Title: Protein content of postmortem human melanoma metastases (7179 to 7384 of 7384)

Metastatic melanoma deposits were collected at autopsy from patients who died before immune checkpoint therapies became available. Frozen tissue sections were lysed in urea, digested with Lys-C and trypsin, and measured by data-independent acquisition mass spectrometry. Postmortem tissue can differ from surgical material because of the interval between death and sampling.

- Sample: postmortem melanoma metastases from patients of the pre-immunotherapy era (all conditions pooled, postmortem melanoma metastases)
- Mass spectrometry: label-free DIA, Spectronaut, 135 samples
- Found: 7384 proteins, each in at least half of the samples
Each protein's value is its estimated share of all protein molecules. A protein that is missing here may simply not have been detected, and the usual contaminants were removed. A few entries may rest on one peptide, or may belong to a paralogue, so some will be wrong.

7179. TLK1  5.4 ppm, seen in 97 of 135
7180. C5orf24  5.4 ppm, seen in 73 of 135
7181. EVI5  5.3 ppm, seen in 78 of 135
7182. GDPD1  5.3 ppm, seen in 72 of 135
7183. CCDC174  5.3 ppm, seen in 106 of 135
7184. IGFALS  5.3 ppm, seen in 87 of 135
7185. ZCCHC24  5.3 ppm, seen in 78 of 135
7186. ACBD4  5.3 ppm, seen in 77 of 135
7187. COMTD1  5.3 ppm, seen in 71 of 135
7188. TMEM38B  5.3 ppm, seen in 102 of 135
7189. CILP  5.3 ppm, seen in 70 of 135
7190. WDFY3  5.2 ppm, seen in 126 of 135
7191. WDR35  5.2 ppm, seen in 70 of 135
7192. PAM  5.2 ppm, seen in 75 of 135
7193. IFRD2  5.2 ppm, seen in 105 of 135
7194. TIMM17A  5.2 ppm, seen in 73 of 135
7195. POMT1  5.2 ppm, seen in 74 of 135
7196. HNRNPA1L2  5.2 ppm, seen in 88 of 135
7197. HAUS3  5.2 ppm, seen in 68 of 135
7198. SMPD2  5.2 ppm, seen in 84 of 135
7199. PTPN18  5.1 ppm, seen in 102 of 135
7200. TMEM26  5.1 ppm, seen in 75 of 135
7201. RREB1  5.1 ppm, seen in 78 of 135
7202. PTCD2  5.1 ppm, seen in 95 of 135
7203. MCOLN1  5.1 ppm, seen in 69 of 135
7204. NEK1  5.1 ppm, seen in 68 of 135
7205. D2HGDH  5.1 ppm, seen in 75 of 135
7206. ZNRF2  5.1 ppm, seen in 74 of 135
7207. CHD8  5.1 ppm, seen in 74 of 135
7208. PADI4  5 ppm, seen in 82 of 135
7209. SNX24  5 ppm, seen in 100 of 135
7210. SNX14  5 ppm, seen in 105 of 135
7211. PSTPIP1  5 ppm, seen in 74 of 135
7212. MED21  5 ppm, seen in 72 of 135
7213. MICU2  5 ppm, seen in 78 of 135
7214. PPP2R5B  5 ppm, seen in 73 of 135
7215. FEM1B  5 ppm, seen in 74 of 135
7216. NFX1  4.9 ppm, seen in 108 of 135
7217. IQCB1  4.9 ppm, seen in 74 of 135
7218. KLHL42  4.9 ppm, seen in 68 of 135
7219. FASTKD1  4.9 ppm, seen in 75 of 135
7220. TGS1  4.9 ppm, seen in 73 of 135
7221. NCKAP5L  4.9 ppm, seen in 72 of 135
7222. CPXM1  4.9 ppm, seen in 83 of 135
7223. ZNF316  4.9 ppm, seen in 76 of 135
7224. TUBGCP5  4.9 ppm, seen in 79 of 135
7225. KRIT1  4.8 ppm, seen in 84 of 135
7226. IFT57  4.8 ppm, seen in 84 of 135
7227. HACE1  4.8 ppm, seen in 97 of 135
7228. MINK1  4.8 ppm, seen in 77 of 135
7229. HEXIM2  4.8 ppm, seen in 89 of 135
7230. SLC25A35  4.8 ppm, seen in 100 of 135
7231. C18orf21  4.8 ppm, seen in 86 of 135
7232. SEPTIN1  4.8 ppm, seen in 79 of 135
7233. PTBP2  4.8 ppm, seen in 74 of 135
7234. ERN1  4.8 ppm, seen in 69 of 135
7235. NKTR  4.7 ppm, seen in 76 of 135
7236. KIAA1671  4.7 ppm, seen in 69 of 135
7237. APBB1  4.7 ppm, seen in 84 of 135
7238. CD320  4.7 ppm, seen in 81 of 135
7239. NSMCE4A  4.7 ppm, seen in 81 of 135
7240. DTNB  4.7 ppm, seen in 83 of 135
7241. NUMBL  4.7 ppm, seen in 72 of 135
7242. RPAP2  4.7 ppm, seen in 92 of 135
7243. ATG4A  4.7 ppm, seen in 124 of 135
7244. PTK2B  4.7 ppm, seen in 88 of 135
7245. SPC25  4.7 ppm, seen in 69 of 135
7246. CEP170B  4.6 ppm, seen in 81 of 135
7247. MED19  4.6 ppm, seen in 71 of 135
7248. PMM1  4.6 ppm, seen in 69 of 135
7249. SCYL3  4.6 ppm, seen in 98 of 135
7250. GIPC3  4.6 ppm, seen in 74 of 135
7251. KMT2A  4.6 ppm, seen in 86 of 135
7252. NFATC2IP  4.6 ppm, seen in 79 of 135
7253. EAPP  4.6 ppm, seen in 79 of 135
7254. SH2B1  4.6 ppm, seen in 71 of 135
7255. NAF1  4.5 ppm, seen in 79 of 135
7256. FOXO1  4.5 ppm, seen in 75 of 135
7257. MRTFA  4.5 ppm, seen in 68 of 135
7258. ATAD3B  4.5 ppm, seen in 74 of 135
7259. ESS2  4.5 ppm, seen in 85 of 135
7260. KMT2D  4.5 ppm, seen in 97 of 135
7261. PARP16  4.5 ppm, seen in 80 of 135
7262. ZFP36L2  4.5 ppm, seen in 69 of 135
7263. FZD7  4.5 ppm, seen in 68 of 135
7264. FRMD6  4.4 ppm, seen in 83 of 135
7265. B4GALT6  4.4 ppm, seen in 80 of 135
7266. LRIF1  4.4 ppm, seen in 85 of 135
7267. TANK  4.4 ppm, seen in 77 of 135
7268. TUT4  4.4 ppm, seen in 74 of 135
7269. DENND6A  4.4 ppm, seen in 75 of 135
7270. MED7  4.4 ppm, seen in 71 of 135
7271. RAPGEF2  4.4 ppm, seen in 78 of 135
7272. EFCAB14  4.3 ppm, seen in 73 of 135
7273. USP46  4.3 ppm, seen in 83 of 135
7274. C6orf89  4.3 ppm, seen in 76 of 135
7275. ZFC3H1  4.3 ppm, seen in 104 of 135
7276. SLX9  4.3 ppm, seen in 86 of 135
7277. TTC17  4.3 ppm, seen in 89 of 135
7278. PAGR1  4.3 ppm, seen in 89 of 135
7279. CLCN6  4.3 ppm, seen in 92 of 135
7280. TLK2  4.2 ppm, seen in 80 of 135
7281. GPANK1  4.2 ppm, seen in 115 of 135
7282. CARD8  4.2 ppm, seen in 78 of 135
7283. GATAD1  4.2 ppm, seen in 72 of 135
7284. ATN1  4.2 ppm, seen in 85 of 135
7285. SMIM12  4.2 ppm, seen in 69 of 135
7286. DCAF16  4.1 ppm, seen in 69 of 135
7287. EZH2  4.1 ppm, seen in 85 of 135
7288. IFNGR1  4.1 ppm, seen in 68 of 135
7289. AGTPBP1  4.1 ppm, seen in 92 of 135
7290. BBS2  4.1 ppm, seen in 78 of 135
7291. MYL3  4 ppm, seen in 71 of 135
7292. SZT2  4 ppm, seen in 87 of 135
7293. DOLK  4 ppm, seen in 79 of 135
7294. WRN  4 ppm, seen in 70 of 135
7295. REG3A  4 ppm, seen in 75 of 135
7296. CARNMT1  4 ppm, seen in 73 of 135
7297. HLA-F  4 ppm, seen in 115 of 135
7298. SSBP2  4 ppm, seen in 87 of 135
7299. YIPF1  3.9 ppm, seen in 68 of 135
7300. TRIM14  3.9 ppm, seen in 70 of 135
7301. RNF220  3.9 ppm, seen in 70 of 135
7302. RNF216  3.9 ppm, seen in 109 of 135
7303. EXOC3L2  3.9 ppm, seen in 76 of 135
7304. GINS1  3.9 ppm, seen in 69 of 135
7305. GFOD2  3.9 ppm, seen in 73 of 135
7306. MARF1  3.8 ppm, seen in 105 of 135
7307. CREBBP  3.8 ppm, seen in 76 of 135
7308. CDK5RAP1  3.8 ppm, seen in 77 of 135
7309. CABIN1  3.8 ppm, seen in 71 of 135
7310. INTS15  3.7 ppm, seen in 75 of 135
7311. ALS2  3.7 ppm, seen in 70 of 135
7312. SHROOM1  3.7 ppm, seen in 71 of 135
7313. PLCB4  3.7 ppm, seen in 101 of 135
7314. PROZ  3.7 ppm, seen in 78 of 135
7315. WASH6P  3.7 ppm, seen in 70 of 135
7316. LIN54  3.7 ppm, seen in 71 of 135
7317. SCAP  3.7 ppm, seen in 81 of 135
7318. SMUG1  3.6 ppm, seen in 82 of 135
7319. KDM4B  3.6 ppm, seen in 79 of 135
7320. CBX6  3.6 ppm, seen in 70 of 135
7321. SLC15A3  3.6 ppm, seen in 87 of 135
7322. VNN1  3.6 ppm, seen in 72 of 135
7323. SIPA1L3  3.5 ppm, seen in 70 of 135
7324. GSTCD  3.5 ppm, seen in 106 of 135
7325. TOMT  3.5 ppm, seen in 79 of 135
7326. HFE  3.5 ppm, seen in 70 of 135
7327. RAD54L2  3.5 ppm, seen in 99 of 135
7328. ZWILCH  3.5 ppm, seen in 82 of 135
7329. SLC36A1  3.5 ppm, seen in 71 of 135
7330. INTS6L  3.4 ppm, seen in 80 of 135
7331. DHX34  3.4 ppm, seen in 86 of 135
7332. CHSY1  3.4 ppm, seen in 92 of 135
7333. ZNF740  3.4 ppm, seen in 77 of 135
7334. WFDC2  3.3 ppm, seen in 70 of 135
7335. SLC35B3  3.3 ppm, seen in 84 of 135
7336. TMEM94  3.3 ppm, seen in 85 of 135
7337. RDH10  3.3 ppm, seen in 77 of 135
7338. SEC14L1  3.3 ppm, seen in 69 of 135
7339. SETD2  3.3 ppm, seen in 73 of 135
7340. ZNF451  3.2 ppm, seen in 79 of 135
7341. FBXL8  3.2 ppm, seen in 107 of 135
7342. GALNT4  3.1 ppm, seen in 68 of 135
7343. ZNF280C  3.1 ppm, seen in 76 of 135
7344. TSR3  3.1 ppm, seen in 82 of 135
7345. OSMR  3.1 ppm, seen in 73 of 135
7346. GBA2  3.1 ppm, seen in 74 of 135
7347. CHPF2  3.1 ppm, seen in 69 of 135
7348. ADCK5  3.1 ppm, seen in 70 of 135
7349. SIPA1L2  3 ppm, seen in 69 of 135
7350. KLF16  3 ppm, seen in 94 of 135
7351. STARD5  3 ppm, seen in 69 of 135
7352. KCTD7  2.9 ppm, seen in 74 of 135
7353. TRAF3  2.9 ppm, seen in 70 of 135
7354. TPH1  2.9 ppm, seen in 127 of 135
7355. MTERF3  2.9 ppm, seen in 70 of 135
7356. HNRNPCL3/HNRNPCL1/HNRNPCL4  2.8 ppm, seen in 134 of 135
7357. ZNF414  2.8 ppm, seen in 103 of 135
7358. HACD4  2.8 ppm, seen in 71 of 135
7359. NBL1  2.8 ppm, seen in 73 of 135
7360. NOTCH1  2.8 ppm, seen in 72 of 135
7361. FOXD3  2.8 ppm, seen in 68 of 135
7362. TPST1  2.8 ppm, seen in 76 of 135
7363. GLDC  2.8 ppm, seen in 85 of 135
7364. UBXN2B  2.7 ppm, seen in 84 of 135
7365. COL11A2  2.7 ppm, seen in 71 of 135
7366. USP54  2.7 ppm, seen in 79 of 135
7367. ZER1  2.7 ppm, seen in 70 of 135
7368. HSD17B13  2.6 ppm, seen in 131 of 135
7369. NR2F6  2.6 ppm, seen in 72 of 135
7370. WRAP73  2.5 ppm, seen in 69 of 135
7371. SENP8  2.4 ppm, seen in 79 of 135
7372. MED31  2.4 ppm, seen in 69 of 135
7373. R3HCC1L  2.3 ppm, seen in 79 of 135
7374. MIGA1  2.3 ppm, seen in 79 of 135
7375. ELOF1  2.3 ppm, seen in 74 of 135
7376. PLXNA2  2.1 ppm, seen in 74 of 135
7377. FAM53C  2.1 ppm, seen in 71 of 135
7378. MED6  2 ppm, seen in 70 of 135
7379. DGKQ  1.9 ppm, seen in 81 of 135
7380. RPP25L  1.6 ppm, seen in 69 of 135
7381. CLK4  1.5 ppm, seen in 113 of 135
7382. MT1A  1 ppm, seen in 79 of 135
7383. C1orf167  0.25 ppm, seen in 72 of 135
7384. MT1B  0.000028 ppm, seen in 119 of 135